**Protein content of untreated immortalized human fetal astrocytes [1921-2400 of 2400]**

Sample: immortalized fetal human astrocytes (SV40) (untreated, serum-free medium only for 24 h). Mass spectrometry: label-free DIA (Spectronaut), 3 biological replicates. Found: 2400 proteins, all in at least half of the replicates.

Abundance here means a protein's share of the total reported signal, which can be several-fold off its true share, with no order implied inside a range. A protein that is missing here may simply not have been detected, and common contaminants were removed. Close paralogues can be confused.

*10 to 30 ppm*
gene_name	description
AARS2	Alanine--tRNA ligase, mitochondrial
AARSD1	Alanyl-tRNA editing protein Aarsd1
AASS	Alpha-aminoadipic semialdehyde synthase, mitochondrial
ABCC1	Multidrug resistance-associated protein 1
ABCD3	ATP-binding cassette sub-family D member 3
ABHD10	Palmitoyl-protein thioesterase ABHD10, mitochondrial
ABI2	Abl interactor 2
ABR	Active breakpoint cluster region-related protein
ADAM10	Disintegrin and metalloproteinase domain-containing protein 10
AFAP1	Actin filament-associated protein 1
AFG2A	ATPase family gene 2 protein homolog A
AGL	Glycogen debranching enzyme
AGRN	Agrin
AK4	Adenylate kinase 4, mitochondrial
AKT1	RAC-alpha serine/threonine-protein kinase
ALDH1L2	Mitochondrial 10-formyltetrahydrofolate dehydrogenase
ALDH6A1	Methylmalonate-semialdehyde/malonate-semialdehyde dehydrogenase [acylating], mitochondrial
AMPH	Amphiphysin
ANKLE2	Ankyrin repeat and LEM domain-containing protein 2
ANPEP	Aminopeptidase N
AP1S1	AP-1 complex subunit sigma-1A
AP1S2	AP-1 complex subunit sigma-2
APOO	MICOS complex subunit MIC26
AQR	RNA helicase aquarius
ARF6	ADP-ribosylation factor 6
ARFGAP3	ADP-ribosylation factor GTPase-activating protein 3
ARFGEF2	Brefeldin A-inhibited guanine nucleotide-exchange protein 2
ARL2BP	ADP-ribosylation factor-like protein 2-binding protein
ARVCF	Splicing regulator ARVCF
AS3MT	Arsenite methyltransferase
ASCC2	Activating signal cointegrator 1 complex subunit 2
ATAD2	ATPase family AAA domain-containing protein 2
ATP6V1D	V-type proton ATPase subunit D
AXL	Tyrosine-protein kinase receptor UFO
BABAM2	BRISC and BRCA1-A complex member 2
BAD	Bcl2-associated agonist of cell death
BAG2	BAG family molecular chaperone regulator 2
BAIAP2	BAR/IMD domain-containing adapter protein 2
BCAT1	Branched-chain-amino-acid aminotransferase, cytosolic
BCCIP	BRCA2 and CDKN1A-interacting protein
BIN1	Myc box-dependent-interacting protein 1
BRAT1	Integrator complex assembly factor BRAT1
C11orf68	UPF0696 protein C11orf68
CARM1	Histone-arginine methyltransferase CARM1
CBL	E3 ubiquitin-protein ligase CBL
CCDC22	Coiled-coil domain-containing protein 22
CCDC43	Coiled-coil domain-containing protein 43
CCDC47	PAT complex subunit CCDC47
CCDC6	Coiled-coil domain-containing protein 6
CCDC88A	Girdin
CDK11B	Cyclin-dependent kinase 11B
CDK5RAP3	CDK5 regulatory subunit-associated protein 3
CDKN2AIP	CDKN2A-interacting protein
CEP97	Centrosomal protein of 97 kDa
CHAMP1	Chromosome alignment-maintaining phosphoprotein 1
CIAO1	Probable cytosolic iron-sulfur protein assembly protein CIAO1
CKAP2	Cytoskeleton-associated protein 2
CLASP2	CLIP-associating protein 2
CLCC1	Chloride channel CLIC-like protein 1
CLINT1	Clathrin interactor 1
CLPB	Mitochondrial disaggregase
CLPTM1	Putative lipid scramblase CLPTM1
CLUH	Clustered mitochondria protein homolog
CMAS	N-acylneuraminate cytidylyltransferase
COASY	Bifunctional coenzyme A synthase
COL6A2	Collagen alpha-2(VI) chain
COPS5	COP9 signalosome complex subunit 5
COPS7B	COP9 signalosome complex subunit 7b
CORO1A	Coronin-1A
CORO2B	Coronin-2B
CPD	Carboxypeptidase D
CPNE2	Copine-2
CPSF2	Cleavage and polyadenylation specificity factor subunit 2
CPSF3	Cleavage and polyadenylation specificity factor subunit 3
CPT2	Carnitine O-palmitoyltransferase 2, mitochondrial
CSTF1	Cleavage stimulation factor subunit 1
CTSA	Lysosomal protective protein
CYB5R1	NADH-cytochrome b5 reductase 1
CYP51A1	Lanosterol 14-alpha demethylase
DARS2	Aspartate--tRNA ligase, mitochondrial
DCTD	Deoxycytidylate deaminase
DCTPP1	dCTP pyrophosphatase 1
DCUN1D1	DCN1-like protein 1
DDI2	Protein DDI1 homolog 2
DDX27	Probable ATP-dependent RNA helicase DDX27
DDX41	Probable ATP-dependent RNA helicase DDX41
DENND10P1/DENND10	Putative DENN domain-containing protein 10 B
DERA	Deoxyribose-phosphate aldolase
DGKA	Diacylglycerol kinase alpha
DHCR24	Delta(24)-sterol reductase
DHRS4	Dehydrogenase/reductase SDR family member 4
DHX36	ATP-dependent DNA/RNA helicase DHX36
DLGAP5	Disks large-associated protein 5
DNAJC10	DnaJ homolog subfamily C member 10
DNAJC2	DnaJ homolog subfamily C member 2
DNM1	Dynamin-1
DOCK7	Dedicator of cytokinesis protein 7
DPM1	Dolichol-phosphate mannosyltransferase subunit 1
DPP7	Dipeptidyl peptidase 2
DUSP3	Dual specificity protein phosphatase 3
DYNLT1	Dynein light chain Tctex-type 1
ECI2	Enoyl-CoA delta isomerase 2
EEFSEC	Selenocysteine-specific elongation factor
EFL1	Elongation factor-like GTPase 1
EIF1AX	Eukaryotic translation initiation factor 1A, X-chromosomal
EIF2B3	Translation initiation factor eIF2B subunit gamma
EIF2B5	Translation initiation factor eIF2B subunit epsilon
EIF3G	Eukaryotic translation initiation factor 3 subunit G
EIF5B	Eukaryotic translation initiation factor 5B
ELP1	Elongator complex protein 1
EOGT	EGF domain-specific O-linked N-acetylglucosamine transferase
EPHB2	Ephrin type-B receptor 2
ERAP2	Endoplasmic reticulum aminopeptidase 2
ETFDH	Electron transfer flavoprotein-ubiquinone oxidoreductase, mitochondrial
EXOC5	Exocyst complex component 5
EXOC7	Exocyst complex component 7
EXOC8	Exocyst complex component 8
EXOSC7	Exosome complex component RRP42
EXOSC8	Exosome complex component RRP43
EXOSC9	Exosome complex component RRP45
FAM50A	Protein FAM50A
FAM98A	Protein FAM98A
FARSA	Phenylalanine--tRNA ligase alpha subunit
FBLN1	Fibulin-1
FBXO22	F-box only protein 22
FBXO7	F-box only protein 7
FHOD1	FH1/FH2 domain-containing protein 1
FKBP15	FK506-binding protein 15
FLOT2	Flotillin-2
FLYWCH2	FLYWCH family member 2
FOCAD	Focadhesin
GAK	Cyclin-G-associated kinase
GALM	Galactose mutarotase
GALNT7	N-acetylgalactosaminyltransferase 7
GAR1	H/ACA ribonucleoprotein complex subunit 1
GBP1	Guanylate-binding protein 1
GGA2	ADP-ribosylation factor-binding protein GGA2
GINS3	DNA replication complex GINS protein PSF3
GLA	Alpha-galactosidase A
GMDS	GDP-mannose 4,6 dehydratase
GNE	Bifunctional UDP-N-acetylglucosamine 2-epimerase/N-acetylmannosamine kinase
GOLGA2	Golgin subfamily A member 2
GPD1L	Glycerol-3-phosphate dehydrogenase 1-like protein
GRK2	Beta-adrenergic receptor kinase 1
GSK3A	Glycogen synthase kinase-3 alpha
GSK3B	Glycogen synthase kinase-3 beta
GSTT2/GSTT2B	Glutathione S-transferase theta-2
GTF2F1	General transcription factor IIF subunit 1
GTF2F2	General transcription factor IIF subunit 2
GUSB	Beta-glucuronidase
HDAC1	Histone deacetylase 1
HDHD2	Haloacid dehalogenase-like hydrolase domain-containing protein 2
HEXA	Beta-hexosaminidase subunit alpha
HGH1	Protein HGH1 homolog
HIP1	Huntingtin-interacting protein 1
HM13	Signal peptide peptidase
HMGCS1	Hydroxymethylglutaryl-CoA synthase, cytoplasmic
HMOX2	Heme oxygenase 2
HPF1	Histone PARylation factor 1
HSD17B11	Estradiol 17-beta-dehydrogenase 11
HTRA2	Serine protease HTRA2, mitochondrial
IDE	Insulin-degrading enzyme
IDH3B	Isocitrate dehydrogenase [NAD] subunit beta, mitochondrial
IDH3G	Isocitrate dehydrogenase [NAD] subunit gamma, mitochondrial
IDI1	Isopentenyl-diphosphate Delta-isomerase 1
INTS3	Integrator complex subunit 3
INTS4	Integrator complex subunit 4
IRF2BPL	Probable E3 ubiquitin-protein ligase IRF2BPL
ISOC1	Isochorismatase domain-containing protein 1
ITGA7	Integrin alpha-7
ITGB3	Integrin beta-3
ITGB5	Integrin beta-5
ITPR3	Inositol 1,4,5-trisphosphate-gated calcium channel ITPR3
JMJD6	Bifunctional arginine demethylase and lysyl-hydroxylase JMJD6
KDM1A	Lysine-specific histone demethylase 1A
KIF1B	Kinesin-like protein KIF1B
KIF2C	Kinesin-like protein KIF2C
KLC2	Kinesin light chain 2
KPNA1	Importin subunit alpha-5
KPNA3	Importin subunit alpha-4
LARP1	La-related protein 1
LARP4	La-related protein 4
LARP7	La-related protein 7
LEMD2	LEM domain-containing protein 2
LMAN2L	VIP36-like protein
LMF2	Lipase maturation factor 2
LRRC57	Leucine-rich repeat-containing protein 57
LRRFIP1	Leucine-rich repeat flightless-interacting protein 1
LRRFIP2	Leucine-rich repeat flightless-interacting protein 2
LUC7L3	Luc7-like protein 3
MAP1S	Microtubule-associated protein 1S
MAP2K3	Dual specificity mitogen-activated protein kinase kinase 3
MAPK14	Mitogen-activated protein kinase 14
METAP1	Methionine aminopeptidase 1
MGST1	Microsomal glutathione S-transferase 1
MIX23	Protein MIX23
MMGT1	ER membrane protein complex subunit 5
MOB2	MOB kinase activator 2
MOCS2	Molybdopterin synthase sulfur carrier subunit
MRI1	Methylthioribose-1-phosphate isomerase
MRPL39	Large ribosomal subunit protein mL39
MRPL4	Large ribosomal subunit protein uL4m
MRPL43	Large ribosomal subunit protein mL43
MRPL46	Large ribosomal subunit protein mL46
MRPL47	Large ribosomal subunit protein uL29m
MRPS22	Small ribosomal subunit protein mS22
MRPS7	Small ribosomal subunit protein uS7m
MTOR	Serine/threonine-protein kinase mTOR
MTR	Methionine synthase
MYADM	Myeloid-associated differentiation marker
MYO6	Unconventional myosin-VI
NAA10	N-alpha-acetyltransferase 10
NAA25	N-alpha-acetyltransferase 25, NatB auxiliary subunit
NAPRT	Nicotinate phosphoribosyltransferase
NAXE	NAD(P)H-hydrate epimerase
NCBP1	Nuclear cap-binding protein subunit 1
NCK1	SH2/SH3 adapter protein NCK1
NDE1	Nuclear distribution protein nudE homolog 1
NDRG3	Protein NDRG3
NDUFA10	NADH dehydrogenase [ubiquinone] 1 alpha subcomplex subunit 10, mitochondrial
NDUFA9	NADH dehydrogenase [ubiquinone] 1 alpha subcomplex subunit 9, mitochondrial
NEDD1	Protein NEDD1
NEDD4	E3 ubiquitin-protein ligase NEDD4
NEK7	Serine/threonine-protein kinase Nek7
NEK9	Serine/threonine-protein kinase Nek9
NELFA	Negative elongation factor A
NFKB2	Nuclear factor NF-kappa-B p100 subunit
NHERF2	Na(+)/H(+) exchange regulatory cofactor NHE-RF2
NHP2	H/ACA ribonucleoprotein complex subunit 2
NIF3L1	NIF3-like protein 1
NIPSNAP3A	Protein NipSnap homolog 3A
NOC2L	Nucleolar complex protein 2 homolog
NOP9	Nucleolar protein 9
NOSIP	Nitric oxide synthase-interacting protein
NPC1	NPC intracellular cholesterol transporter 1
NSDHL	Sterol-4-alpha-carboxylate 3-dehydrogenase, decarboxylating
NT5C	5'(3')-deoxyribonucleotidase, cytosolic type
NUBP1	Cytosolic Fe-S cluster assembly factor NUBP1
NUBP2	Cytosolic Fe-S cluster assembly factor NUBP2
NUFIP2	FMR1-interacting protein NUFIP2
NUP188	Nucleoporin NUP188
OCIAD2	OCIA domain-containing protein 2
OCRL	Inositol polyphosphate 5-phosphatase OCRL
OGFR	Opioid growth factor receptor
OGT	UDP-N-acetylglucosamine--peptide N-acetylglucosaminyltransferase 110 kDa subunit
OSBPL8	Oxysterol-binding protein-related protein 8
OSGEP	tRNA N6-adenosine threonylcarbamoyltransferase
PACS1	Phosphofurin acidic cluster sorting protein 1
PAF1	RNA polymerase II-associated factor 1 homolog
PANK4	4'-phosphopantetheine phosphatase
PARP4	Protein mono-ADP-ribosyltransferase PARP4
PAXX	Protein PAXX
PBXIP1	Pre-B-cell leukemia transcription factor-interacting protein 1
PCM1	Pericentriolar material 1 protein
PCYT2	Ethanolamine-phosphate cytidylyltransferase
PDCL3	Phosducin-like protein 3
PDGFRB	Platelet-derived growth factor receptor beta
PDHX	Pyruvate dehydrogenase protein X component, mitochondrial
PDIA5	Protein disulfide-isomerase A5
PDK1	[Pyruvate dehydrogenase (acetyl-transferring)] kinase isozyme 1, mitochondrial
PDLIM2	PDZ and LIM domain protein 2
PDXDC1	Pyridoxal-dependent decarboxylase domain-containing protein 1
PELO	Protein pelota homolog
PELP1	Proline-, glutamic acid- and leucine-rich protein 1
PES1	Pescadillo homolog
PFDN4	Prefoldin subunit 4
PHIP	PH-interacting protein
PIGS	GPI-anchor transamidase component PIGS
PIH1D1	PIH1 domain-containing protein 1
PIK3R4	Phosphoinositide 3-kinase regulatory subunit 4
PIP4K2A	Phosphatidylinositol 5-phosphate 4-kinase type-2 alpha
PIP4K2C	Phosphatidylinositol 5-phosphate 4-kinase type-2 gamma
PKN1	Serine/threonine-protein kinase N1
PLCG1	1-phosphatidylinositol 4,5-bisphosphate phosphodiesterase gamma-1
PLRG1	Pleiotropic regulator 1
PLS1	Plastin-1
PNO1	RNA-binding protein PNO1
POGLUT1	Protein O-glucosyltransferase 1
POGLUT2	Protein O-glucosyltransferase 2
POLA1	DNA polymerase alpha catalytic subunit
POLA2	DNA polymerase alpha subunit B
POLD2	DNA polymerase delta subunit 2
PPIL2	RING-type E3 ubiquitin-protein ligase PPIL2
PPIP5K2	Inositol hexakisphosphate and diphosphoinositol-pentakisphosphate kinase 2
PPM1A	Protein phosphatase 1A
PPP4R1	Serine/threonine-protein phosphatase 4 regulatory subunit 1
PPP6R3	Serine/threonine-protein phosphatase 6 regulatory subunit 3
PRC1	Protein regulator of cytokinesis 1
PREB	Guanine nucleotide-exchange factor SEC12
PRKCA	Protein kinase C alpha type
PRRC2A	Protein PRRC2A
PRTFDC1	Phosphoribosyltransferase domain-containing protein 1
PTGES2	Prostaglandin E synthase 2
PTK2	Focal adhesion kinase 1
PTPN9	Tyrosine-protein phosphatase non-receptor type 9
PTRH2	Peptidyl-tRNA hydrolase 2, mitochondrial
PURB	Transcriptional regulator protein Pur-beta
PYCR1	Pyrroline-5-carboxylate reductase 1, mitochondrial
Q6ZSR9	Uncharacterized protein FLJ45252
RAB23	Ras-related protein Rab-23
RAB2B	Ras-related protein Rab-2B
RAB34	Ras-related protein Rab-34
RAB3GAP1	Rab3 GTPase-activating protein catalytic subunit
RABEP1	Rab GTPase-binding effector protein 1
RABGGTA	Geranylgeranyl transferase type-2 subunit alpha
RACGAP1	Rac GTPase-activating protein 1
RAP2B	Ras-related protein Rap-2b
RAPH1	Ras-associated and pleckstrin homology domains-containing protein 1
RBM22	Pre-mRNA-splicing factor RBM22
RBM42	RNA-binding protein 42
RBM7	RNA-binding protein 7
RBMS1	RNA-binding motif, single-stranded-interacting protein 1
RBMS2	RNA-binding motif, single-stranded-interacting protein 2
RCOR1	REST corepressor 1
REEP5	Receptor expression-enhancing protein 5
RFC1	Replication factor C subunit 1
RGS10	Regulator of G-protein signaling 10
RHOG	Rho-related GTP-binding protein RhoG
RIF1	Telomere-associated protein RIF1
RNASEH2C	Ribonuclease H2 subunit C
RNF20	E3 ubiquitin-protein ligase BRE1A
RNF7	RING-box protein 2
RPA2	Replication protein A 32 kDa subunit
RPL4	Large ribosomal subunit protein uL4
RPRD1A	Regulation of nuclear pre-mRNA domain-containing protein 1A
RPS24	Small ribosomal subunit protein eS24
RPS6KA1	Ribosomal protein S6 kinase alpha-1
RPS6KA3	Ribosomal protein S6 kinase alpha-3
RRAS	Ras-related protein R-Ras
RSU1	Ras suppressor protein 1
RTF2	Replication termination factor 2
RUFY1	RUN and FYVE domain-containing protein 1
SBNO1	Protein strawberry notch homolog 1
SCRIB	Protein scribble homolog
SCRN2	Secernin-2
SDF4	45 kDa calcium-binding protein
SEC24A	Protein transport protein Sec24A
SEC24D	Protein transport protein Sec24D
SELENBP1	Methanethiol oxidase
SELENOF	Selenoprotein F
SEPTIN8	Septin-8
SERPINB1	Leukocyte elastase inhibitor
SF3B5	Splicing factor 3B subunit 5
SGPL1	Sphingosine-1-phosphate lyase 1
SHC1	SHC-transforming protein 1
SHPK	Sedoheptulokinase
SIPA1	Signal-induced proliferation-associated protein 1
SKA3	Spindle and kinetochore-associated protein 3
SKIC3	Superkiller complex protein 3
SLC12A4	Solute carrier family 12 member 4
SLC16A3	Monocarboxylate transporter 4
SLC1A4	Neutral amino acid transporter A
SLC44A2	Choline transporter-like protein 2
SMAP1	Stromal membrane-associated protein 1
SMAP2	Stromal membrane-associated protein 2
SMARCA4	SWI/SNF-related matrix-associated actin-dependent regulator of chromatin subfamily A member 4
SMARCC1	SWI/SNF complex subunit SMARCC1
SMN1	Survival motor neuron protein
SMPD1	Sphingomyelin phosphodiesterase
SMTN	Smoothelin
SNAP23	Synaptosomal-associated protein 23
SNX17	Sorting nexin-17
SNX9	Sorting nexin-9
SOD2	Superoxide dismutase [Mn], mitochondrial
SORBS3	Vinexin
SPARC	SPARC
SPART	Spartin
SQSTM1	Sequestosome-1
SRP72	Signal recognition particle subunit SRP72
SRPRA	Signal recognition particle receptor subunit alpha
SRSF5	Serine/arginine-rich splicing factor 5
STAG2	Cohesin subunit SA-2
STAM2	Signal transducing adapter molecule 2
STAMBP	STAM-binding protein
STAT5B	Signal transducer and activator of transcription 5B
STAU2	Double-stranded RNA-binding protein Staufen homolog 2
STIM1	Stromal interaction molecule 1
STK24	Serine/threonine-protein kinase 24
STK38	Serine/threonine-protein kinase 38
STK39	STE20/SPS1-related proline-alanine-rich protein kinase
STX4	Syntaxin-4
STXBP3	Syntaxin-binding protein 3
SUCLG2	Succinate--CoA ligase [GDP-forming] subunit beta, mitochondrial
SYAP1	Synapse-associated protein 1
SYMPK	Symplekin
TAP1	Antigen peptide transporter 1
TBC1D5	TBC1 domain family member 5
TBL2	Transducin beta-like protein 2
TBL3	Transducin beta-like protein 3
TFCP2	Alpha-globin transcription factor CP2
TFRC	Transferrin receptor protein 1
THOC6	THO complex subunit 6
TIGAR	Fructose-2,6-bisphosphatase TIGAR
TIMM10	Mitochondrial import inner membrane translocase subunit Tim10
TIMM50	Mitochondrial import inner membrane translocase subunit TIM50
TMEM106B	Transmembrane protein 106B
TMEM11	Transmembrane protein 11, mitochondrial
TMEM214	Transmembrane protein 214
TMEM33	Transmembrane protein 33
TOLLIP	Toll-interacting protein
TOMM22	Mitochondrial import receptor subunit TOM22 homolog
TOMM34	Mitochondrial import receptor subunit TOM34
TPMT	Thiopurine S-methyltransferase
TRAPPC4	Trafficking protein particle complex subunit 4
TRIM33	E3 ubiquitin-protein ligase TRIM33
TRIM4	E3 ubiquitin-protein ligase TRIM4
TRIR	Telomerase RNA component interacting RNase
UBAP2	Ubiquitin-associated protein 2
UBE2O	(E3-independent) E2 ubiquitin-conjugating enzyme
UBE3A	Ubiquitin-protein ligase E3A
UBR5	E3 ubiquitin-protein ligase UBR5
UCK2	Uridine-cytidine kinase 2
USP11	Ubiquitin carboxyl-terminal hydrolase 11
USP48	Ubiquitin carboxyl-terminal hydrolase 48
USP8	Ubiquitin carboxyl-terminal hydrolase 8
VASN	Vasorin
VKORC1L1	Vitamin K epoxide reductase complex subunit 1-like protein 1
VPS26C	Vacuolar protein sorting-associated protein 26C
VPS51	Vacuolar protein sorting-associated protein 51 homolog
VRK1	Serine/threonine-protein kinase VRK1
WASHC2A/WASHC2C	WASH complex subunit 2A
WASHC4	WASH complex subunit 4
WASHC5	WASH complex subunit 5
WDR11	WD repeat-containing protein 11
WDR44	WD repeat-containing protein 44
WDR82	WD repeat-containing protein 82
WIPI2	WD repeat domain phosphoinositide-interacting protein 2
WRNIP1	ATPase WRNIP1
WTAP	Pre-mRNA-splicing regulator WTAP
XAB2	Pre-mRNA-splicing factor SYF1
XRN1	5'-3' exoribonuclease 1
YIPF4	Protein YIPF4
YME1L1	ATP-dependent zinc metalloprotease YME1L1
ZC3H11A	Zinc finger CCCH domain-containing protein 11A
ZFPL1	Zinc finger protein-like 1
ZFR	Zinc finger RNA-binding protein
ZFYVE16	Zinc finger FYVE domain-containing protein 16
ZNF638	Zinc finger protein 638
ZW10	Centromere/kinetochore protein zw10 homolog

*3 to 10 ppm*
gene	name
ABLIM1	Actin-binding LIM protein 1
ACAA1	3-ketoacyl-CoA thiolase, peroxisomal
ADD3	Gamma-adducin
ADNP	Activity-dependent neuroprotector homeobox protein
ALAD	Delta-aminolevulinic acid dehydratase
AMDHD2	N-acetylglucosamine-6-phosphate deacetylase
ARAP1	Arf-GAP with Rho-GAP domain, ANK repeat and PH domain-containing protein 1
ARMC1	Armadillo repeat-containing protein 1
ATG16L1	Autophagy-related protein 16-1
AURKB	Aurora kinase B
CISD1	CDGSH iron-sulfur domain-containing protein 1
CRNKL1	Crooked neck-like protein 1
CTTNBP2NL	CTTNBP2 N-terminal-like protein
DNAJB2	DnaJ homolog subfamily B member 2
DTX3L	E3 ubiquitin-protein ligase DTX3L
FECH	Ferrochelatase, mitochondrial
GTF2E2	Transcription initiation factor IIE subunit beta
GTF3C5	General transcription factor 3C polypeptide 5
KIF14	Kinesin-like protein KIF14
KLHL22	Kelch-like protein 22
MED14	Mediator of RNA polymerase II transcription subunit 14
METTL3	N(6)-adenosine-methyltransferase catalytic subunit METTL3
MIA3	Transport and Golgi organization protein 1 homolog
MICAL1	[F-actin]-monooxygenase MICAL1
MICALL1	MICAL-like protein 1
MKI67	Proliferation marker protein Ki-67
MXRA7	Matrix-remodeling-associated protein 7
NBN	Nibrin
NR3C1	Glucocorticoid receptor
PBRM1	Protein polybromo-1
PDS5B	Sister chromatid cohesion protein PDS5 homolog B
PLBD2	Putative phospholipase B-like 2
POFUT1	GDP-fucose protein O-fucosyltransferase 1
PPP1R12C	Protein phosphatase 1 regulatory subunit 12C
PPP6R1	Serine/threonine-protein phosphatase 6 regulatory subunit 1
RABGEF1	Rab5 GDP/GTP exchange factor
SYNE2	Nesprin-2
TRMT10C	tRNA methyltransferase 10 homolog C
USP47	Ubiquitin carboxyl-terminal hydrolase 47
WAPL	Wings apart-like protein homolog
WDFY1	WD repeat and FYVE domain-containing protein 1